Trypanosoma cruzi Hydroxymethylglutaryl-coenzyme A synthase N-terminal domain-containing protein (Tc00.1047053511903.40)

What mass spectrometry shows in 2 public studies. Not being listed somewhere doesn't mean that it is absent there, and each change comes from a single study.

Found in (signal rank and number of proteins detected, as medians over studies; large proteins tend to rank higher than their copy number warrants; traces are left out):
  epimastigotes; #41 of 7500 (1 study)
  amastigotes; #69 of 4700 (1 study)
  trypomastigotes; #100 of 3400 (1 study)
  cultured cells; #82 of 1900 (1 study)
  cultured cells; #660 of 1900 (1 study)